## Danio rerio cdk5rap3, CDK5 regulatory subunit-associated protein 3

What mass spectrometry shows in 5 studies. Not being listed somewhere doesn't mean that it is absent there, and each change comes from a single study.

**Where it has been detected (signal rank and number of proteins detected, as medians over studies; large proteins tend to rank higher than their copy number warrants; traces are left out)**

larval trunk; rank 700 of 5700 (1 study)
liver; rank 1500 of 5200 (1 study)
PAC2 cells; rank 2700 of 6400 (1 study)
ventricle; rank 2500 of 5000 (1 study)
atrium; rank 2600 of 5300 (1 study)
sperm; rank 2700 of 4700 (1 study)